Uncharacterized protein (FHL3), Gallus gallus [A0A1D5P5R5]

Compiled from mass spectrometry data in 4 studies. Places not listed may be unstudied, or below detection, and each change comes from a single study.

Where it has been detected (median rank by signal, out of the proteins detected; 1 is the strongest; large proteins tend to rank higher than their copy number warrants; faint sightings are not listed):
- chondrogenic micromass culture: no. 1300 of 5900 (1 study)
- embryonic fibroblasts: no. 1100 of 2300 (1 study)
- bursa of Fabricius (Gallus gallus with Reticuloendotheliosis virus): no. 1800 of 5600 (1 study)
- liver: no. 3300 of 5300 (1 study)

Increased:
- chondrogenic micromass cultures from chicken embryonic limb bud chondroprogenitor cells | day 15 vs day 1 of chondrogenic culture | 2.1x (n=3)
- chondrogenic micromass cultures from chicken embryonic limb bud chondroprogenitor cells | day 6 vs day 1 of chondrogenic culture | 1.8x (n=3)